**MGDG 18:0_18:3**

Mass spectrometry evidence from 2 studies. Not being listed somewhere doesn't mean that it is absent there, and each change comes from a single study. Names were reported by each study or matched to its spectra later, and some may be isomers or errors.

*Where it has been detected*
shoot (Arabidopsis thaliana) — 1 study
fruit (Fragaria x ananassa) — 1 study
leaf (Ocimum basilicum) — 1 study